## Polar metabolites in cecal contents of 129S1/SvImJ mice on high-fat diet: vancomycin versus placebo

129S1/SvImJ mice were given vancomycin (1 g/L) or plain water to drink from 6 weeks of age and fed a 60% fat diet from 7 to 11 weeks, after which cecal contents were collected following a 2-hour fast. Vancomycin is a glycopeptide antibiotic that acts mainly on Gram-positive bacteria and is poorly absorbed from the gut, so taken orally it reshapes the intestinal microbiota. Polar compounds such as amino acids, amines, nucleosides and acylcarnitines were measured by HILIC LC-MS in positive ion mode.

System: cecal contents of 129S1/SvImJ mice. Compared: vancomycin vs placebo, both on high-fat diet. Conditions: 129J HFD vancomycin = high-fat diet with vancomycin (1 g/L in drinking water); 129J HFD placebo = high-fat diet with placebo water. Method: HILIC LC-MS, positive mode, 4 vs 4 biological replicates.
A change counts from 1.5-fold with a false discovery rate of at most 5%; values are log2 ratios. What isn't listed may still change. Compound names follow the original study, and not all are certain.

Of 105 compounds tested, 43 were higher and 39 lower in “129J HFD vancomycin” than in “129J HFD placebo”.

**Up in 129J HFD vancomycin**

| compound | log2 ratio | same direction in | q |
| --- | --- | --- | --- |
| CAR 10:0 | +10.0 | 4/4 | 4e-06 |
| CAR 14:2 | +5.6 | 4/4 | 6e-07 |
| CAR 5:1 | +5.5 | 4/4 | 1e-05 |
| CAR 12:0 | +5.2 | 4/4 | 9e-06 |
| CAR 6:0 | +5.1 | 4/4 | 1e-06 |
| 5'-Methylthioadenosine | +4.6 | 4/4 | 6e-06 |
| Glycerophosphocholine | +4.5 | 4/4 | 0.0004 |
| Ornithine | +4.1 | 4/4 | 1e-06 |
| CAR 5:0 | +3.7 | 4/4 | 3e-06 |
| CAR 14:1 | +3.4 | 4/4 | 1e-05 |
| CAR 14:0 | +3.0 | 4/4 | 0.0006 |
| 5-Aminolevulinic acid | +2.6 | 4/4 | 0.0001 |
| NMMA | +2.6 | 4/4 | 8e-06 |
| Threonine | +2.5 | 4/4 | 1e-05 |
| Choline | +2.3 | 4/4 | 0.0001 |
| Proline | +2.0 | 4/4 | 2e-05 |
| Dimethylarginine | +2.0 | 4/4 | 0.0005 |
| Asparagine | +1.9 | 4/4 | 8e-05 |
| Guanine | +1.9 | 4/4 | 0.001 |
| CAR 2:0 | +1.9 | 4/4 | 0.007 |
| Creatine | +1.8 | 4/4 | 0.0002 |
| Deoxycytidine | +1.6 | 4/4 | 0.002 |
| Putrescine | +1.6 | 4/4 | 0.004 |
| Cytosine | +1.4 | 4/4 | 0.003 |
| N6,N6,N6-Trimethyllysine | +1.4 | 4/4 | 0.0004 |
| Betaine | +1.4 | 4/4 | 0.0004 |
| Xanthosine | +1.4 | 4/4 | 0.03 |
| Glycine | +1.3 | 4/4 | 0.002 |
| Serine | +1.3 | 4/4 | 0.001 |
| Acetylcholine | +1.2 | 4/4 | 0.006 |
| cis-3-Hydroxyproline | +1.2 | 4/4 | 0.005 |
| Thymidine | +1.2 | 4/4 | 0.002 |
| CAR 16:0 | +1.1 | 4/4 | 0.01 |
| Glutamine | +1.1 | 4/4 | 0.002 |
| Histidine | +0.9 | 4/4 | 0.007 |
| Kynurenic acid | +0.6 | 4/4 | 0.04 |

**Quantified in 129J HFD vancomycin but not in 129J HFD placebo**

| name | replicates detected |
| --- | --- |
| CAR 12:1 | 4/4 |
| Allantoin | 4/4 |
| CAR 10:2 | 4/4 |
| CAR 8:0 | 4/4 |
| Pyroglutamic acid | 4/4 |
| Cysteine | 4/4 |
| CAR 9:0 | 4/4 |

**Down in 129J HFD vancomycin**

| name | log2 ratio | same direction in | q |
| --- | --- | --- | --- |
| 3-Dehydroxycarnitine | -6.9 | 4/4 | 3e-08 |
| 3-Hydroxyanthranilic acid | -6.2 | 4/4 | 5e-05 |
| Histidinol | -6.1 | 4/4 | 1e-07 |
| N-Acetylhistamine | -4.8 | 4/4 | 9e-07 |
| GABA | -4.4 | 4/4 | 1e-06 |
| Spermidine | -3.8 | 4/4 | 0.0005 |
| Serotonin | -3.3 | 4/4 | 9e-06 |
| Taurine | -3.2 | 4/4 | 6e-06 |
| Aspartic acid | -2.8 | 4/4 | 0.0003 |
| Pipecolic acid | -2.6 | 4/4 | 0.0001 |
| Histamine | -2.6 | 4/4 | 9e-06 |
| Imidazoleacetic acid | -2.5 | 4/4 | 0.004 |
| Anserine | -2.2 | 4/4 | 0.0002 |
| CAR 20:0 | -2.1 | 4/4 | 0.004 |
| Arginine | -2.1 | 4/4 | 3e-05 |
| Adenosine | -2.1 | 4/4 | 0.004 |
| CAR 4:0 | -2.1 | 4/4 | 0.004 |
| Deoxyadenosine | -2.0 | 4/4 | 0.006 |
| Anthranilic acid | -1.9 | 3/3 | 0.02 |
| Methionine | -1.8 | 4/4 | 0.0001 |
| Citrulline | -1.7 | 4/4 | 0.001 |
| CAR 16:0;O | -1.6 | 4/4 | 0.0002 |
| Valine | -1.6 | 4/4 | 0.002 |
| Thiamine | -1.5 | 4/4 | 0.0009 |
| Phosphocholine | -1.5 | 4/4 | 0.007 |
| Phenylalanine | -1.5 | 4/4 | 0.0009 |
| beta-Alanine | -1.4 | 4/4 | 0.0009 |
| Glutamic acid | -1.3 | 4/4 | 0.002 |
| Urocanic acid | -1.3 | 4/4 | 0.003 |
| 1-Methylhistamine | -1.3 | 4/4 | 0.02 |
| Ureidopropionic acid | -1.3 | 4/4 | 0.002 |
| Leucine | -1.0 | 4/4 | 0.006 |
| CAR DC3:0 | -1.0 | 4/4 | 0.01 |
| Sarcosine | -0.9 | 4/4 | 0.003 |
| Methionine sulfoxide | -0.9 | 4/4 | 0.02 |
| S-Adenosylmethionine | -0.8 | 4/4 | 0.02 |
| Alanine | -0.8 | 4/4 | 0.02 |
| CAR 18:1;O | -0.8 | 4/4 | 0.02 |

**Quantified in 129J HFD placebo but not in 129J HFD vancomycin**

| compound | replicates detected |
| --- | --- |
| Aminoisobutyric acid | 4/4 |

Carnitine esters of short- and medium-chain fatty acids (C5 to C14) rise strongly with vancomycin, while 3-dehydroxycarnitine (gamma-butyrobetaine), a bacterial breakdown product of carnitine, falls sharply. Several amines that gut bacteria can produce, including N-acetylhistamine, GABA, histamine and spermidine, are also lower. These shifts fit a loss of microbial metabolism in the cecum.